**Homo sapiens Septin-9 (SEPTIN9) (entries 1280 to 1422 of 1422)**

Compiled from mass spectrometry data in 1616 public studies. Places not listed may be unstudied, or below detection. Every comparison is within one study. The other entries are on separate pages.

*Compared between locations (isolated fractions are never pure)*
- hiPS cells vs HEK293 cells, both carrying inducible KRAB-dCas9 — Homo sapiens — 1.8-fold higher (n=3)
- 100,000 g pellet vs 10,000 g pellet — extracellular vesicles from conditioned medium of human Jurkat cells — 1.6-fold lower (n=3)
- KURAMOCHI vs NIHOVCAR3 cells — Homo sapiens — 1.6-fold higher (n=6)
- liver sinusoidal endothelial cells vs hepatocytes — Homo sapiens — 2.1-fold higher (n=3)
- blood vessels vs alveoli — laser-microdissected formalin-fixed paraffin-embedded lung sections from people with idiopathic pulmonary fibrosis — 6.1-fold higher (n=3)
- MCF-7 vs HEK293 cells — Homo sapiens — 3.1-fold higher (n=3)
- monocytes vs CD8+ T cells — Homo sapiens — 4.2-fold lower (n=4)
- nucleus vs whole cell input — human neural stem cells — 2.5-fold lower (n=4)
- nucleus vs cytosol — human neural stem cells — 2.9-fold lower (n=4)
- hSYN1::dTomato+ neurons vs SOX2::EGFP+ progenitors at day 40 — Homo sapiens — 2.1-fold lower (n=3)
- hSYN1::dTomato+ neurons vs SOX2::EGFP+ progenitors at day 60 — Homo sapiens — 2.5-fold lower (n=3)
- hSYN1::dTomato+ neurons vs SOX2::EGFP+ progenitors at day 90 — Homo sapiens — 2.6-fold lower (n=3)
- hSYN1::dTomato+ neurons vs SOX2::EGFP+ progenitors at day 120 — Homo sapiens — 1.9-fold lower (n=3)
- PC3 vs 22RV1 cells, both vehicle controls in full medium — Homo sapiens — 8.4-fold higher (n=2)
- RKO cells vs iPSCs — Homo sapiens — 1.9-fold lower (n=3)
- large extracellular vesicles vs cell lysate — human SW480 colorectal cancer cells — 1.8-fold higher (n=3)
- small membrane-bound remnants vs cell lysate — human SW480 colorectal cancer cells — 2.5-fold higher (n=3)
- small extracellular vesicles vs cell lysate — human SW620 colorectal cancer cells — 2.1-fold higher (n=3)
- large extracellular vesicles vs cell lysate — human SW620 colorectal cancer cells — 3.1-fold higher (n=3)
- small membrane-bound remnants vs cell lysate — human SW620 colorectal cancer cells — 2.1-fold higher (n=3)
- extracellular vesicles vs whole cell lysate — Homo sapiens trophectoderm stem cells — 1.6-fold lower (n=6)
- purified myelin vs white matter homogenate — Homo sapiens white matter — 2-fold higher (n=2)

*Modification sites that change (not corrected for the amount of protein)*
- K262 acetylation (Q9UHD8): KANSL2 knockout vs wild type — human JJN3 multiple myeloma cells — 1.8-fold lower (n=4)
- K320 acetylation (Q9UHD8): HDAC3 knockout with catalytically inactive HDAC3 vs wild type — human HAP1 cells — 1.5-fold higher (n=3)
- S111 phosphorylation (Q9UHD8): 10% serum (10 min) vs untreated — human BT-474 cells — 4.1-fold lower (n=4)
- S111 phosphorylation (Q9UHD8): 10% serum (10 min) vs untreated — human cardiac myocytes (HCM) in culture — 3.1-fold lower (n=4)
- S111 phosphorylation (Q9UHD8): 10% serum (10 min) vs untreated — human DLD-1 cells — 4.4-fold lower (n=4)
- S111 phosphorylation (Q9UHD8): 10% serum (10 min) vs untreated — human HaCaT cells — 8.6-fold lower (n=4)
- S111 phosphorylation (Q9UHD8): 10% serum (10 min) vs untreated — human ML-1 cells — 4.7-fold lower (n=4)
- S111 phosphorylation (Q9UHD8): vvDD-IL2 vaccinia virus infection vs mock — human PANC-1 pancreatic carcinoma cells — 1.6-fold higher (n=4)
- S111 phosphorylation (Q9UHD8): DYRK1B-SFB overexpression (doxycycline, 36 h) vs DYRK1B control line — human RPE1 epithelial cells — 1.5-fold higher (n=2)
- S13 phosphorylation (Q9UHD8): MRTX1257 (24 h) vs DMSO — human MIA PaCa-2 pancreatic cancer cells — 2-fold higher (n=4)
- S13 phosphorylation (Q9UHD8): vvDD-IL2 vaccinia virus infection vs mock — human PANC-1 pancreatic carcinoma cells — 1.3-fold higher (n=4)
- S160 phosphorylation (Q9UHD8): okadaic acid vs untreated — human retinal pigment epithelial cells — 1.9-fold higher (n=3)
- S160 phosphorylation (Q9UHD8): SCF (30 min) vs untreated — human skin-derived mast cells cultured from skin — 1.8-fold higher (n=3)
- S160 phosphorylation (Q9UHD8): SCF (30 min) vs untreated — human skin-derived mast cells cultured from foreskin tissue — 1.8-fold higher (n=3)
- S203 phosphorylation (Q9UHD8): 10% serum (10 min) vs untreated — human cardiac myocytes (HCM) in culture — 2.2-fold lower (n=4)
- S203 phosphorylation (Q9UHD8): 10% serum (10 min) vs untreated — human HaCaT cells — 2.2-fold lower (n=4)
- S203 phosphorylation (Q9UHD8): 10% serum (10 min) vs untreated — human ML-1 cells — 2-fold lower (n=4)
- S22 phosphorylation (Q9UHD8): 10% serum (10 min) vs untreated — human BT-474 cells — 2.9-fold lower (n=4)
- S22 phosphorylation (Q9UHD8): 10% serum (10 min) vs untreated — human DLD-1 cells — 1.7-fold lower (n=4)
- S22 phosphorylation (Q9UHD8): 10% serum (10 min) vs untreated — human ML-1 cells — 1.7-fold lower (n=4)
- S22 phosphorylation (Q9UHD8): cisplatin for 24 h vs untreated, V5 control cells — human OVCAR5 ovarian cancer cells — 2.5-fold lower (n=4)
- S22 phosphorylation (Q9UHD8): cisplatin for 24 h vs untreated, V5-CT45 cells — human OVCAR5 ovarian cancer cells — 2.9-fold lower (n=4)
- S22 phosphorylation (Q9UHD8): vvDD-IL2 vaccinia virus infection vs mock — human PANC-1 pancreatic carcinoma cells — 1.6-fold higher (n=4)
- S22 phosphorylation (Q9UHD8): USP7 inhibitor (4 h) vs untreated — human retinal pigment epithelial cells — 1.8-fold higher (n=2)
- S22 phosphorylation (Q9UHD8): okadaic acid vs untreated — human retinal pigment epithelial cells — 1.8-fold higher (n=3)
- S22 phosphorylation (Q9UHD8): LB-100 (4 µM, 12 h) vs untreated — human SW-480 colorectal adenocarcinoma cells — 2.4-fold higher (n=4)
- S23 phosphorylation (Q9UHD8): vvDD-IL2 vaccinia virus infection vs mock — human PANC-1 pancreatic carcinoma cells — 1.5-fold higher (n=4)
- S238 phosphorylation (Q9UHD8): vvDD-IL2 vaccinia virus infection vs mock — human PANC-1 pancreatic carcinoma cells — 2.2-fold higher (n=4)
- S30 phosphorylation (Q9UHD8): Salmonella infection (30 min) vs uninfected — human HCT116 cells — 2-fold lower (n=3)
- S30 phosphorylation (Q9UHD8): Salmonella infection (2 h) vs uninfected — human HCT116 cells — 2.2-fold lower (n=3)
- S30 phosphorylation (Q9UHD8): vvDD-IL2 vaccinia virus infection vs mock — human PANC-1 pancreatic carcinoma cells — 1.4-fold lower (n=4)
- S30 phosphorylation (Q9UHD8): 2 µM rosiglitazone vs solvent control — differentiated human SGBS adipocytes at day 12 — 1.6-fold higher (n=4)
- S30 phosphorylation (Q9UHD8): differentiated adipocytes (solvent) vs preadipocytes — differentiated human SGBS adipocytes at day 12 vs human SGBS preadipocytes — 2.9-fold higher (n=4)
- S30 phosphorylation (Q9UHD8): SCF (8 min) vs untreated — human skin-derived mast cells cultured from skin — 1.7-fold higher (n=3)
- S30 phosphorylation (Q9UHD8): SCF (8 min) vs untreated — human skin-derived mast cells cultured from foreskin tissue — 1.7-fold higher (n=3)
- S30 phosphorylation (Q9UHD8): hypoxia and glucose deprivation vs normoxia and glucose-replete — human T24 bladder cancer cells — 4.8-fold lower (n=3)
- S327 phosphorylation (Q9UHD8): CT45 siRNA vs control siRNA, untreated — human 59M ovarian cancer cells — 2.6-fold lower (n=4)
- S327 phosphorylation (Q9UHD8): monkeypox virus infection (24 h) vs mock — human foreskin fibroblast HFF-1 cells — 1.5-fold lower (n=5)
- S327 phosphorylation (Q9UHD8): copanlisib plus subasumstat (24 h) vs vehicle control (24 h) — human pancreatic ductal adenocarcinoma cells — 1.7-fold lower (n=3)
- S327 phosphorylation (Q9UHD8): okadaic acid vs untreated — human retinal pigment epithelial cells — 1.3-fold higher (n=3)
- S327 phosphorylation (Q9UHD8): DYRK1A(WT)-SFB overexpression vs parental — human RPE-1 retinal pigment epithelial cells — 2.3-fold higher (n=4)
- S327 phosphorylation (Q9UHD8): kinase-dead DYRK1A(K188R)-SFB vs wild-type DYRK1A-SFB overexpression — human RPE-1 retinal pigment epithelial cells — 2.4-fold lower (n=4)
- S327 phosphorylation (Q9UHD8): 4 days vs 0 min of differentiation — human pluripotent stem cells differentiating into cerebral organoids — 2.4-fold higher (n=4)
- S327 phosphorylation (Q9UHD8): 8 days vs 0 min of differentiation — human pluripotent stem cells differentiating into cerebral organoids — 2.2-fold higher (n=4)
- S332 phosphorylation (Q9UHD8): MRTX1257 (72 h) vs DMSO — human NCI-H358 lung cancer cells — 1.5-fold higher (n=4)
- S332 phosphorylation (Q9UHD8): 10% serum (10 min) vs untreated — human HaCaT cells — 2.4-fold lower (n=4)
- S4 phosphorylation (Q9UHD8): DYRK1B-SFB overexpression (doxycycline, 36 h) vs DYRK1B control line — human RPE1 epithelial cells — 2.1-fold higher (n=2)
- S41 phosphorylation (Q9UHD8): LB-100 (4 µM, 12 h) vs untreated — human SW-480 colorectal adenocarcinoma cells — 2.4-fold higher (n=4)
- S59 phosphorylation (Q9UHD8): USP7 inhibitor (4 h) vs untreated — human retinal pigment epithelial cells — 1.8-fold higher (n=2)
- S59 phosphorylation (Q9UHD8): okadaic acid vs untreated — human retinal pigment epithelial cells — 3.1-fold higher (n=3)
- S6 phosphorylation (Q9UHD8): vvDD-IL2 vaccinia virus infection vs mock — human PANC-1 pancreatic carcinoma cells — 2.4-fold higher (n=4)
- S80 phosphorylation (Q9UHD8): monkeypox virus infection (12 h) vs mock — human foreskin fibroblast HFF-1 cells — 2.2-fold lower (n=5)
- S80 phosphorylation (Q9UHD8): vvDD-IL2 vaccinia virus infection vs mock — human PANC-1 pancreatic carcinoma cells — 1.8-fold higher (n=4)
- S80 phosphorylation (Q9UHD8): USP7 inhibitor (2 h) vs untreated — human retinal pigment epithelial cells — 1.6-fold lower (n=3)
- S80 phosphorylation (Q9UHD8): USP7 inhibitor (4 h) vs untreated — human retinal pigment epithelial cells — 1.4-fold lower (n=2)
- S80 phosphorylation (Q9UHD8): okadaic acid vs untreated — human retinal pigment epithelial cells — 1.8-fold higher (n=3)
- S82 phosphorylation (Q9UHD8): Salmonella infection (30 min) vs uninfected — human HCT116 cells — 1.8-fold lower (n=3)
- S82 phosphorylation (Q9UHD8): Salmonella infection for 2 h vs 30 min — human HCT116 cells — 1.6-fold higher (n=3)
- S82 phosphorylation (Q9UHD8): USP7 inhibitor (2 h) vs untreated — human retinal pigment epithelial cells — 1.5-fold lower (n=3)
- S82 phosphorylation (Q9UHD8): USP7 inhibitor (4 h) vs untreated — human retinal pigment epithelial cells — 1.5-fold lower (n=2)
- S82 phosphorylation (Q9UHD8): okadaic acid vs untreated — human retinal pigment epithelial cells — 5.3-fold higher (n=3)
- S82 phosphorylation (Q9UHD8): kinase-dead DYRK1A(K188R)-SFB vs wild-type DYRK1A-SFB overexpression — human RPE-1 retinal pigment epithelial cells — 1.4-fold lower (n=4)
- S85 phosphorylation (Q9UHD8): 10% serum (10 min) vs untreated — human cardiac myocytes (HCM) in culture — 1.9-fold lower (n=4)
- S85 phosphorylation (Q9UHD8): 10% serum (10 min) vs untreated — human DLD-1 cells — 2.2-fold lower (n=4)
- S85 phosphorylation (Q9UHD8): 10% serum (10 min) vs untreated — human HaCaT cells — 2.4-fold lower (n=4)
- S85 phosphorylation (Q9UHD8): monkeypox virus infection (12 h) vs mock — human foreskin fibroblast HFF-1 cells — 1.7-fold lower (n=5)
- S85 phosphorylation (Q9UHD8): calcium ionophore-derived EVs (30 min) vs PBS — human HMEC-1 microvascular endothelial cells — 1.6-fold lower (n=3)
- S85 phosphorylation (Q9UHD8): USP7 inhibitor (2 h) vs untreated — human retinal pigment epithelial cells — 1.9-fold lower (n=3)
- S85 phosphorylation (Q9UHD8): USP7 inhibitor (4 h) vs untreated — human retinal pigment epithelial cells — 1.8-fold lower (n=2)
- S85 phosphorylation (Q9UHD8): okadaic acid vs untreated — human retinal pigment epithelial cells — 2.4-fold higher (n=3)
- S85 phosphorylation (Q9UHD8): kinase-dead DYRK1A(K188R)-SFB vs wild-type DYRK1A-SFB overexpression — human RPE-1 retinal pigment epithelial cells — 1.6-fold lower (n=4)
- S89 phosphorylation (Q9UHD8): CT45 siRNA vs control siRNA, untreated — human 59M ovarian cancer cells — 2.1-fold higher (n=4)
- S89 phosphorylation (Q9UHD8): doxycycline-induced KRAS G12D vs vehicle — human iPSC-derived alveolar epithelial type 2 cells carrying doxycycline-inducible KRAS G12D — 1.3-fold lower (n=4)
- S89 phosphorylation (Q9UHD8): 10% serum (10 min) vs untreated — human ML-1 cells — 2-fold lower (n=4)
- S89 phosphorylation (Q9UHD8): hypoxia and glucose deprivation vs normoxia and glucose-replete — human T24 bladder cancer cells — 4.8-fold lower (n=3)
- S96 phosphorylation (Q9UHD8): vvDD-IL2 vaccinia virus infection vs mock — human PANC-1 pancreatic carcinoma cells — 1.6-fold higher (n=4)
- S96 phosphorylation (Q9UHD8): USP7 inhibitor (2 h) vs untreated — human retinal pigment epithelial cells — 1.8-fold higher (n=3)
- S96 phosphorylation (Q9UHD8): USP7 inhibitor (4 h) vs untreated — human retinal pigment epithelial cells — 2.9-fold higher (n=2)
- S96 phosphorylation (Q9UHD8): okadaic acid vs untreated — human retinal pigment epithelial cells — 3.3-fold higher (n=3)
- T142 phosphorylation (Q9UHD8): HBSS starvation (1 h) vs fed DMEM — human A549 cells — 1.8-fold lower (n=6)
- T142 phosphorylation (Q9UHD8): 10% serum (10 min) vs untreated — human cardiac myocytes (HCM) in culture — 3.5-fold lower (n=4)
- T142 phosphorylation (Q9UHD8): 10% serum (10 min) vs untreated — human DLD-1 cells — 1.6-fold lower (n=4)
- T142 phosphorylation (Q9UHD8): MRTX1257 (72 h) vs DMSO — human NCI-H358 lung cancer cells — 1.4-fold higher (n=4)
- T142 phosphorylation (Q9UHD8): 10% serum (10 min) vs untreated — human HaCaT cells — 2.7-fold lower (n=4)
- T142 phosphorylation (Q9UHD8): Salmonella infection (30 min) vs uninfected — human HCT116 cells — 2.1-fold lower (n=3)
- T142 phosphorylation (Q9UHD8): Salmonella infection (2 h) vs uninfected — human HCT116 cells — 1.9-fold lower (n=3)
- T142 phosphorylation (Q9UHD8): tamoxifen-resistant (TAMR) vs parental, both serum-starved and unstimulated — human MCF7 breast cancer cells — 2.3-fold lower (n=3)
- T142 phosphorylation (Q9UHD8): 10% serum (10 min) vs untreated — human MIA PaCa-2 cells — 2.6-fold lower (n=4)
- T142 phosphorylation (Q9UHD8): 10% serum (10 min) vs untreated — human ML-1 cells — 2.2-fold lower (n=4)
- T142 phosphorylation (Q9UHD8): SCF (30 min) vs untreated — human skin-derived mast cells cultured from skin — 3.3-fold lower (n=3)
- T142 phosphorylation (Q9UHD8): SCF (30 min) vs untreated — human skin-derived mast cells cultured from foreskin tissue — 3.3-fold lower (n=3)
- T142 phosphorylation (Q9UHD8): 4 days vs 0 min of differentiation — human pluripotent stem cells differentiating into cerebral organoids — 1.7-fold lower (n=4)
- T142 phosphorylation (Q9UHD8): LB-100 (4 µM, 12 h) vs untreated — human SW-480 colorectal adenocarcinoma cells — 2.3-fold higher (n=4)
- T235 phosphorylation (Q9UHD8): 10% serum (10 min) vs untreated — human DLD-1 cells — 3.1-fold higher (n=4)
- T255 phosphorylation (Q9UHD8): 10% serum (10 min) vs untreated — human cardiac myocytes (HCM) in culture — 5.7-fold higher (n=4)
- T255 phosphorylation (Q9UHD8): 10% serum (10 min) vs untreated — human ML-1 cells — 1.6-fold higher (n=4)
- T38 phosphorylation (Q9UHD8): cisplatin for 24 h vs untreated, V5-CT45 cells — human OVCAR5 ovarian cancer cells — quantified only in CT45 cisplatin 24h (n=4)
- T38 phosphorylation (Q9UHD8): hypertonic shock for 5 min vs untreated control — human WTC11 induced pluripotent stem cells in pluripotency medium — 2.5-fold lower (n=4)
- T38 and/or T42 phosphorylation (Q9UHD8): doxycycline-induced KRAS G12D vs vehicle — human iPSC-derived alveolar epithelial type 2 cells carrying doxycycline-inducible KRAS G12D — 1.7-fold lower (n=4)
- T42 phosphorylation (Q9UHD8): 10% serum (10 min) vs untreated — human HaCaT cells — 2.4-fold lower (n=4)
- T42 phosphorylation (Q9UHD8): monkeypox virus infection (24 h) vs mock — human foreskin fibroblast HFF-1 cells — 2.3-fold lower (n=5)
- T42 phosphorylation (Q9UHD8): 10% serum (10 min) vs untreated — human ML-1 cells — 1.7-fold lower (n=4)
- T42 phosphorylation (Q9UHD8): cisplatin for 24 h vs untreated, V5 control cells — human OVCAR5 ovarian cancer cells — 1.7-fold higher (n=4)
- T42 phosphorylation (Q9UHD8): cisplatin for 24 h vs untreated, V5-CT45 cells — human OVCAR5 ovarian cancer cells — 2.3-fold higher (n=4)
- T42 phosphorylation (Q9UHD8): okadaic acid vs untreated — human retinal pigment epithelial cells — 1.3-fold higher (n=3)
- T42 phosphorylation (Q9UHD8): DYRK1B-SFB overexpression (doxycycline, 36 h) vs DYRK1B control line — human RPE1 epithelial cells — 1.4-fold lower (n=2)
- T42 phosphorylation (Q9UHD8): DYRK1A(WT)-SFB overexpression vs parental — human RPE-1 retinal pigment epithelial cells — 1.9-fold lower (n=4)
- T42 phosphorylation (Q9UHD8): kinase-dead DYRK1A(K188R)-SFB vs wild-type DYRK1A-SFB overexpression — human RPE-1 retinal pigment epithelial cells — 2.1-fold higher (n=4)
- T42 phosphorylation (Q9UHD8): 2 µM rosiglitazone vs solvent control — differentiated human SGBS adipocytes at day 12 — 1.7-fold lower (n=4)
- T42 phosphorylation (Q9UHD8): differentiated adipocytes (solvent) vs preadipocytes — differentiated human SGBS adipocytes at day 12 vs human SGBS preadipocytes — 2.1-fold higher (n=4)
- T49 phosphorylation (Q9UHD8): HBSS starvation (1 h) vs fed DMEM — human A549 cells — 2.2-fold lower (n=6)
- T49 phosphorylation (Q9UHD8): 30 min anti-IgM stimulation vs unstimulated, both with DMSO solvent — human BL-2 Burkitt lymphoma cells — 1.7-fold lower (n=2)
- T49 phosphorylation (Q9UHD8): 10% serum (10 min) vs untreated — human cardiac myocytes (HCM) in culture — 3-fold lower (n=4)
- T49 phosphorylation (Q9UHD8): MRTX1257 (72 h) vs DMSO — human NCI-H358 lung cancer cells — 1.6-fold higher (n=4)
- T49 phosphorylation (Q9UHD8): Salmonella infection (30 min) vs uninfected — human HCT116 cells — 5.2-fold lower (n=3)
- T49 phosphorylation (Q9UHD8): Salmonella infection (2 h) vs uninfected — human HCT116 cells — 3-fold lower (n=3)
- T49 phosphorylation (Q9UHD8): Salmonella infection for 2 h vs 30 min — human HCT116 cells — 1.9-fold higher (n=3)
- T49 phosphorylation (Q9UHD8): okadaic acid vs untreated — human retinal pigment epithelial cells — 3.2-fold higher (n=3)
- T49 phosphorylation (Q9UHD8): DYRK1B-SFB overexpression (doxycycline, 36 h) vs DYRK1B control line — human RPE1 epithelial cells — 3.7-fold higher (n=2)
- T49 phosphorylation (Q9UHD8): 4 days vs 0 min of differentiation — human pluripotent stem cells differentiating into cerebral organoids — 1.4-fold lower (n=4)
- T60 phosphorylation (Q9UHD8): 10 µM KBU2046 (1 h) vs vehicle — human PC3 prostate cancer cells — 2.4-fold higher (n=3)